# Serine/threonine-protein kinase NLK (NLK), Homo sapiens [Q9UBE8]

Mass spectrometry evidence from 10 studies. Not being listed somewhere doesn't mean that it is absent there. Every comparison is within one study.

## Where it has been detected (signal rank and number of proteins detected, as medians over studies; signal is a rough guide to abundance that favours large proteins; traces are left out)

D283 Med cells; rank 4700 of 9600 (1 study)
SK-MEL-28 cells; rank 5000 of 11000 (1 study)
prefrontal cortex; rank 4800 of 8500 (1 study)
melanoma cells; rank 4700 of 7400 (1 study)
iPSC-derived dopaminergic neurons; rank 5800 of 8800 (1 study)

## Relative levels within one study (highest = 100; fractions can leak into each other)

MOLT-13 cells 100, Kasumi-2 cells 78, A3 cells 73, COG-LL-402h cells 73, down to TALL-104 cells 29

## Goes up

large cell neuroendocrine carcinoma vs adenocarcinoma [early-stage non-small cell lung cancer tumours]: 1.5x (n=10)
Sertoli cell only syndrome vs obstructive azoospermia with normal spermatogenesis [formalin-fixed paraffin-embedded testis biopsies from men with azoospermia]: 2x (n=9)

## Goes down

replicative senescence vs proliferative cells [human IMR90 lung fibroblasts]: 1.7x (n=4)
compound T (48 h) vs DMSO [human NCI-H660 cells]: 1.5x (n=3)